## Vitis vinifera VIT_17s0000g10250, 26S proteasome regulatory subunit RPN7 [D7SHA5]

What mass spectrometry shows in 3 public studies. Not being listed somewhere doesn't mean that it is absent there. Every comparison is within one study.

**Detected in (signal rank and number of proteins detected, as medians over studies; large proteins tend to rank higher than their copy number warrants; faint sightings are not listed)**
- berry mesocarp — rank 340 of 1400 (1 study)
- berry skin — rank 420 of 1000 (1 study)
- berry skin (Vitis vinifera with Vitis labrusca) — rank 400 of 820 (1 study)
- berry skin (Vitis vinifera with Vitis berlandieri with Vitis riparia) — rank 510 of 1000 (1 study)
- leaf petiole (Vitis vinifera with Grapevine red blotch virus) — rank 1300 of 4000 (1 study)
- leaf petiole — rank 1300 of 3900 (1 study)
- leaf (Vitis vinifera with Grapevine red blotch virus) — rank 1200 of 3000 (1 study)
- leaf — rank 1300 of 2900 (1 study)
- young leaf — rank 1200 of 2400 (1 study)
- young leaf (Vitis vinifera with Grapevine red blotch virus) — rank 1200 of 2400 (1 study)

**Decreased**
- veraison vs pre-veraison [berry mesocarp of Niagara Rosada grapevine]: 2.4-fold (n=3)
- post-veraison vs pre-veraison [berry mesocarp of Niagara Rosada grapevine]: 2.4-fold (n=3)